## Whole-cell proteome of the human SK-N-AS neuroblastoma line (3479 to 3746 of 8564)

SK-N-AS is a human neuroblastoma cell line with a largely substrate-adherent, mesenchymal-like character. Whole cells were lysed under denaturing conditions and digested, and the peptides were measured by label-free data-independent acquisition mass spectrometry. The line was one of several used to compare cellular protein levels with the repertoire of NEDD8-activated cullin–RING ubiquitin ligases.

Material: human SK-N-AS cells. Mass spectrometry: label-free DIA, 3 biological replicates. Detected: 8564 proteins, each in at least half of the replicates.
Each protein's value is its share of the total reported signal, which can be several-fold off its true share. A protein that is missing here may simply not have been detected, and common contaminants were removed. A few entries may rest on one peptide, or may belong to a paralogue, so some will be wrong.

Rank,Gene name,Description,Share (ppm)
3479,CCDC22,Coiled-coil domain-containing protein 22,34
3480,GINS3,DNA replication complex GINS protein PSF3,34
3481,GOSR1,Golgi SNAP receptor complex member 1,34
3482,TSEN34,tRNA-splicing endonuclease subunit Sen34,33
3483,TNPO2,Transportin-2,33
3484,NECTIN2,Nectin-2,33
3485,TRMT1,tRNA (guanine(26)-N(2))-dimethyltransferase,33
3486,DCTN4,Dynactin subunit 4,33
3487,MRPL48,Large ribosomal subunit protein mL48,33
3488,MRPL22,Large ribosomal subunit protein uL22m,33
3489,SPEN,Msx2-interacting protein,33
3490,NDUFAB1,"Acyl carrier protein, mitochondrial",33
3491,POLR3H,DNA-directed RNA polymerase III subunit RPC8,33
3492,STOM,Stomatin,33
3493,ERI3,ERI1 exoribonuclease 3,33
3494,PARG,Poly(ADP-ribose) glycohydrolase,33
3495,MORC2,ATPase MORC2,33
3496,NHERF2,Na(+)/H(+) exchange regulatory cofactor NHE-RF2,33
3497,DDX55,ATP-dependent RNA helicase DDX55,33
3498,STX12,Syntaxin-12,33
3499,ATP11C,Phospholipid-transporting ATPase IG,33
3500,OTUD6B,Deubiquitinase OTUD6B,33
3501,CYB561,Transmembrane ascorbate-dependent reductase CYB561,33
3502,SNF8,Vacuolar-sorting protein SNF8,33
3503,EHMT1,Histone-lysine N-methyltransferase EHMT1,33
3504,ALG2,"Alpha-1,3/1,6-mannosyltransferase ALG2",33
3505,NAXD,ATP-dependent (S)-NAD(P)H-hydrate dehydratase,33
3506,ZC2HC1A,Zinc finger C2HC domain-containing protein 1A,33
3507,AKT2,RAC-beta serine/threonine-protein kinase,33
3508,LMO7,LIM domain only protein 7,33
3509,UBXN2B,UBX domain-containing protein 2B,33
3510,SELENOH,Selenoprotein H,33
3511,SNX4,Sorting nexin-4,33
3512,ELOA,Elongin-A,33
3513,DCAF5,DDB1- and CUL4-associated factor 5,33
3514,DCTN6,Dynactin subunit 6,33
3515,WAPL,Wings apart-like protein homolog,33
3516,DCUN1D5,DCN1-like protein 5,33
3517,RBM27,RNA-binding protein 27,33
3518,MMUT,"Methylmalonyl-CoA mutase, mitochondrial",33
3519,ETFDH,"Electron transfer flavoprotein-ubiquinone oxidoreductase, mitochondrial",33
3520,NIPSNAP3A,Protein NipSnap homolog 3A,33
3521,L2HGDH,"L-2-hydroxyglutarate dehydrogenase, mitochondrial",33
3522,PHYHIPL,Phytanoyl-CoA hydroxylase-interacting protein-like,33
3523,TEAD1,Transcriptional enhancer factor TEF-1,33
3524,TCF12,Transcription factor 12,33
3525,ERI1,3'-5' exoribonuclease 1,33
3526,TRAM1,Translocating chain-associated membrane protein 1,33
3527,RFK,Riboflavin kinase,33
3528,PEX19,Peroxisomal biogenesis factor 19,33
3529,ALKBH6,Probable RNA/DNA demethylase ALKBH6,33
3530,RAB5B,Ras-related protein Rab-5B,33
3531,CDC16,Cell division cycle protein 16 homolog,32
3532,SDHC,"Succinate dehydrogenase cytochrome b560 subunit, mitochondrial",32
3533,PPFIA1,Liprin-alpha-1,32
3534,YTHDC1,YTH domain-containing protein 1,32
3535,FXN,"Frataxin, mitochondrial",32
3536,OGA,Protein O-GlcNAcase,32
3537,ATP6AP1,V-type proton ATPase subunit S1,32
3538,PIGK,GPI-anchor transamidase,32
3539,NIT1,Deaminated glutathione amidase,32
3540,RAP2C,Ras-related protein Rap-2c,32
3541,COL6A2,Collagen alpha-2(VI) chain,32
3542,C1D,Nuclear nucleic acid-binding protein C1D,32
3543,STX10,Syntaxin-10,32
3544,KIF2C,Kinesin-like protein KIF2C,32
3545,MGME1,Mitochondrial genome maintenance exonuclease 1,32
3546,SLC30A1,Proton-coupled zinc antiporter SLC30A1,32
3547,WASHC4,WASH complex subunit 4,32
3548,FADD,FAS-associated death domain protein,32
3549,POLR3C,DNA-directed RNA polymerase III subunit RPC3,32
3550,SH3GLB2,Endophilin-B2,32
3551,AMFR,E3 ubiquitin-protein ligase AMFR,32
3552,C5orf22,UPF0489 protein C5orf22,32
3553,RPP30,Ribonuclease P protein subunit p30,32
3554,ZNG1A,Zinc-regulated GTPase metalloprotein activator 1A,32
3555,EPPK1,Epiplakin,32
3556,SRPK1,SRSF protein kinase 1,32
3557,LEMD3,Inner nuclear membrane protein Man1,32
3558,AKAP8L,A-kinase anchor protein 8-like,32
3559,LYSMD2,LysM and putative peptidoglycan-binding domain-containing protein 2,32
3560,CD248,Endosialin,32
3561,SMPDL3B,Acid sphingomyelinase-like phosphodiesterase 3b,32
3562,DCLK1,Serine/threonine-protein kinase DCLK1,32
3563,ARMC8,Armadillo repeat-containing protein 8,32
3564,CHID1,Chitinase domain-containing protein 1,32
3565,ALG8,"Dolichyl pyrophosphate Glc1Man9GlcNAc2 alpha-1,3-glucosyltransferase",32
3566,MEIS1,Homeobox protein Meis1,32
3567,GULP1,PTB domain-containing engulfment adapter protein 1,32
3568,TXNRD2,"Thioredoxin reductase 2, mitochondrial",32
3569,FLOT2,Flotillin-2,32
3570,CMAS,N-acylneuraminate cytidylyltransferase,32
3571,NUB1,NEDD8 ultimate buster 1,32
3572,POLA1,DNA polymerase alpha catalytic subunit,32
3573,MAFG,Transcription factor MafG,32
3574,PPHLN1,Periphilin-1,32
3575,MAPK14,Mitogen-activated protein kinase 14,32
3576,ZNF330,Zinc finger protein 330,32
3577,CHCHD2,Coiled-coil-helix-coiled-coil-helix domain-containing protein 2,32
3578,PNKP,Bifunctional polynucleotide phosphatase/kinase,32
3579,FAM20B,Glycosaminoglycan xylosylkinase,32
3580,C9orf78,Splicing factor C9orf78,32
3581,PLCXD3,PI-PLC X domain-containing protein 3,32
3582,ATP6V0A1,V-type proton ATPase 116 kDa subunit a 1,32
3583,NMI,N-myc-interactor,32
3584,WIZ,Protein Wiz,31
3585,ATG7,Ubiquitin-like modifier-activating enzyme ATG7,31
3586,AGTRAP,Type-1 angiotensin II receptor-associated protein,31
3587,MACROD1,ADP-ribose glycohydrolase MACROD1,31
3588,PIKFYVE,1-phosphatidylinositol 3-phosphate 5-kinase,31
3589,TNFRSF12A,Tumor necrosis factor receptor superfamily member 12A,31
3590,MZT2B,Mitotic-spindle organizing protein 2B,31
3591,ZC3H7B,Zinc finger CCCH domain-containing protein 7B,31
3592,ACBD6,Acyl-CoA-binding domain-containing protein 6,31
3593,RPS6KB1,Ribosomal protein S6 kinase beta-1,31
3594,DHX8,ATP-dependent RNA helicase DHX8,31
3595,RACGAP1,Rac GTPase-activating protein 1,31
3596,NDUFB1,NADH dehydrogenase [ubiquinone] 1 beta subcomplex subunit 1,31
3597,ARMT1,Damage-control phosphatase ARMT1,31
3598,FAM114A2,Protein FAM114A2,31
3599,PATL1,Protein PAT1 homolog 1,31
3600,PYROXD1,Pyridine nucleotide-disulfide oxidoreductase domain-containing protein 1,31
3601,TAOK2,Serine/threonine-protein kinase TAO2,31
3602,SLC7A5,Large neutral amino acids transporter small subunit 1,31
3603,SERPINB2,Plasminogen activator inhibitor 2,31
3604,TSC22D1,TSC22 domain family protein 1,31
3605,ATXN7L3B,Ataxin-7-like protein 3B,31
3606,FASTKD2,"FAST kinase domain-containing protein 2, mitochondrial",31
3607,NVL,Nuclear valosin-containing protein-like,31
3608,TNFAIP2,Tumor necrosis factor alpha-induced protein 2,31
3609,ELOF1,Transcription elongation factor 1 homolog,31
3610,VWA8,von Willebrand factor A domain-containing protein 8,31
3611,KNOP1,Lysine-rich nucleolar protein 1,31
3612,CKS2,Cyclin-dependent kinases regulatory subunit 2,31
3613,FAM234A,Protein FAM234A,31
3614,CPD,Carboxypeptidase D,31
3615,TFB1M,"Dimethyladenosine transferase 1, mitochondrial",31
3616,DAXX,Death domain-associated protein 6,31
3617,PLEKHO2,Pleckstrin homology domain-containing family O member 2,31
3618,FOXRED1,FAD-dependent oxidoreductase domain-containing protein 1,31
3619,CMC1,COX assembly mitochondrial protein homolog,31
3620,PGK2,Phosphoglycerate kinase 2,31
3621,SCRN2,Secernin-2,31
3622,MAOB,Amine oxidase [flavin-containing] B,31
3623,RPP40,Ribonuclease P protein subunit p40,31
3624,TBX2,T-box transcription factor TBX2,31
3625,HSPA4L,Heat shock 70 kDa protein 4L,31
3626,SENP1,Sentrin-specific protease 1,31
3627,STX18,Syntaxin-18,31
3628,MED15,Mediator of RNA polymerase II transcription subunit 15,31
3629,NOL4L,Nucleolar protein 4-like,31
3630,MTFP1,Mitochondrial fission process protein 1,31
3631,AKT1S1,Proline-rich AKT1 substrate 1,31
3632,HTT,Huntingtin,31
3633,RPP25,Ribonuclease P protein subunit p25,31
3634,RABL3,Rab-like protein 3,31
3635,USP1,Ubiquitin carboxyl-terminal hydrolase 1,31
3636,MEX3D,RNA-binding protein MEX3D,31
3637,NOP14,Nucleolar protein 14,31
3638,BUB1B,Mitotic checkpoint serine/threonine-protein kinase BUB1 beta,31
3639,GMNN,Geminin,31
3640,CTDP1,RNA polymerase II subunit A C-terminal domain phosphatase,31
3641,PIK3R4,Phosphoinositide 3-kinase regulatory subunit 4,31
3642,HSF1,Heat shock factor protein 1,31
3643,CRTC2,CREB-regulated transcription coactivator 2,31
3644,ST7,Suppressor of tumorigenicity 7 protein,31
3645,RANBP9,Ran-binding protein 9,31
3646,RAD18,E3 ubiquitin-protein ligase RAD18,30
3647,PACSIN2,Protein kinase C and casein kinase substrate in neurons protein 2,30
3648,SYNGR2,Synaptogyrin-2,30
3649,USP47,Ubiquitin carboxyl-terminal hydrolase 47,30
3650,TXNDC9,Thioredoxin domain-containing protein 9,30
3651,ACYP1,Acylphosphatase-1,30
3652,TMEM115,Transmembrane protein 115,30
3653,VPS36,Vacuolar protein-sorting-associated protein 36,30
3654,SCAF1,"Splicing factor, arginine/serine-rich 19",30
3655,ERLEC1,Endoplasmic reticulum lectin 1,30
3656,GPRASP3,G protein-coupled receptor associated sorting protein 3,30
3657,SPC24,Kinetochore protein Spc24,30
3658,POLG2,DNA polymerase subunit gamma-2,30
3659,SLC25A46,Mitochondrial outer membrane protein SLC25A46,30
3660,C19orf53,Leydig cell tumor 10 kDa protein homolog,30
3661,ACTR10,Actin-related protein 10,30
3662,LRP1,Prolow-density lipoprotein receptor-related protein 1,30
3663,RAB27A,Ras-related protein Rab-27A,30
3664,TIMELESS,Protein timeless homolog,30
3665,CUX1,Homeobox protein cut-like 1,30
3666,HNRNPA1L2,Heterogeneous nuclear ribonucleoprotein A1-like 2,30
3667,SH3RF3,E3 ubiquitin-protein ligase SH3RF3,30
3668,AFDN,Afadin,30
3669,SYNE2,Nesprin-2,30
3670,KHDRBS3,"KH domain-containing, RNA-binding, signal transduction-associated protein 3",30
3671,DST,Dystonin,30
3672,SNAPIN,SNARE-associated protein Snapin,30
3673,WASL,Actin nucleation-promoting factor WASL,30
3674,CUTC,Copper homeostasis protein cutC homolog,30
3675,CNIH3,Protein cornichon homolog 3,30
3676,LRCH3,DISP complex protein LRCH3,30
3677,INTS11,Integrator complex subunit 11,30
3678,EPB41L1,Band 4.1-like protein 1,30
3679,RMC1,Regulator of MON1-CCZ1 complex,30
3680,TMEM179B,Transmembrane protein 179B,30
3681,ABCC4,ATP-binding cassette sub-family C member 4,30
3682,SLC20A1,Sodium-dependent phosphate transporter 1,30
3683,ELMO1,Engulfment and cell motility protein 1,30
3684,PKIA,cAMP-dependent protein kinase inhibitor alpha,30
3685,PRKAR2A,cAMP-dependent protein kinase type II-alpha regulatory subunit,30
3686,CREG1,Protein CREG1,30
3687,GOLPH3L,Golgi phosphoprotein 3-like,30
3688,OCIAD2,OCIA domain-containing protein 2,30
3689,BLTP3B,Bridge-like lipid transfer protein family member 3B,30
3690,INTS1,Integrator complex subunit 1,30
3691,PDIA5,Protein disulfide-isomerase A5,30
3692,TMEM126A,Transmembrane protein 126A,30
3693,ATP5MJ,"ATP synthase F(0) complex subunit j, mitochondrial",30
3694,COPS7A,COP9 signalosome complex subunit 7a,30
3695,AHCTF1,Protein ELYS,30
3696,GEMIN4,Gem-associated protein 4,30
3697,DCXR,L-xylulose reductase,30
3698,CCNA2,Cyclin-A2,30
3699,SLC12A2,Solute carrier family 12 member 2,30
3700,C17orf75,Protein Njmu-R1,30
3701,RB1CC1,RB1-inducible coiled-coil protein 1,30
3702,SPATS2,Spermatogenesis-associated serine-rich protein 2,30
3703,MAB21L2,Protein mab-21-like 2,30
3704,ASF1B,Histone chaperone ASF1B,30
3705,ITGA4,Integrin alpha-4,30
3706,CSNK1D,Casein kinase I isoform delta,30
3707,PCDHGB7,Protocadherin gamma-B7,30
3708,BTAF1,TATA-binding protein-associated factor 172,30
3709,PITHD1,PITH domain-containing protein 1,30
3710,CRTC1,CREB-regulated transcription coactivator 1,30
3711,INTS6,Integrator complex subunit 6,30
3712,OSGEPL1,"tRNA N6-adenosine threonylcarbamoyltransferase, mitochondrial",30
3713,TMEM87B,Transmembrane protein 87B,30
3714,DKK3,Dickkopf-related protein 3,30
3715,PPP2R1B,Serine/threonine-protein phosphatase 2A 65 kDa regulatory subunit A beta isoform,30
3716,PDRG1,p53 and DNA damage-regulated protein 1,29
3717,RABAC1,Prenylated Rab acceptor protein 1,29
3718,TRAF2,TNF receptor-associated factor 2,29
3719,CFAP20,Cilia- and flagella-associated protein 20,29
3720,RPL37,Large ribosomal subunit protein eL37,29
3721,INF2,Inverted formin-2,29
3722,RING1,E3 ubiquitin-protein ligase RING1,29
3723,SAMD4B,Protein Smaug homolog 2,29
3724,OSBPL9,Oxysterol-binding protein-related protein 9,29
3725,CARMIL2,"Capping protein, Arp2/3 and myosin-I linker protein 2",29
3726,HAND2,Heart- and neural crest derivatives-expressed protein 2,29
3727,RPAP3,RNA polymerase II-associated protein 3,29
3728,CASP4,Caspase-4,29
3729,HIF1AN,Hypoxia-inducible factor 1-alpha inhibitor,29
3730,ARFIP2,Arfaptin-2,29
3731,LONRF2,LON peptidase N-terminal domain and RING finger protein 2,29
3732,PPM1B,Protein phosphatase 1B,29
3733,TBC1D23,TBC1 domain family member 23,29
3734,MARK2,Non-specific serine/threonine protein kinase,29
3735,ARPIN,Arpin,29
3736,POGLUT2,Protein O-glucosyltransferase 2,29
3737,RIMOC1,RAB7A-interacting MON1-CCZ1 complex subunit 1,29
3738,KAT7,Histone acetyltransferase KAT7,29
3739,CBLL1,E3 ubiquitin-protein ligase Hakai,29
3740,GSTCD,Glutathione S-transferase C-terminal domain-containing protein,29
3741,ARMC1,Armadillo repeat-containing protein 1,29
3742,SLC44A1,Choline transporter-like protein 1,29
3743,POLDIP3,Polymerase delta-interacting protein 3,29
3744,RUSF1,RUS family member 1,29
3745,MED25,Mediator of RNA polymerase II transcription subunit 25,29
3746,COG7,Conserved oligomeric Golgi complex subunit 7,29